Prolow-density lipoprotein receptor-related protein 1 (I79_015182), Cricetulus griseus

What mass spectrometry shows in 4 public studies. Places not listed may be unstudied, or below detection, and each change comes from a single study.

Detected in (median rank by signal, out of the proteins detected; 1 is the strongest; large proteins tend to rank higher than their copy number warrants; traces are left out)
  CHO-K1GS cells	no. 820 of 4700 (1 study)
  CHO-K1 cells	no. 1200 of 4400 (3 studies, 1000 to 3000)

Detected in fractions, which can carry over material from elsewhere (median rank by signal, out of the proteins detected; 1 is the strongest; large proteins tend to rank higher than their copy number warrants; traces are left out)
  CHO cells, subcellular fractions pooled	no. 390 of 4600 (1 study)

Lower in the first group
  stationary phase (168 h) vs exponential growth phase (96 h) — non-antibody-producing CHO-K1GS cells grown in shake-flask culture — 1.6x (n=4)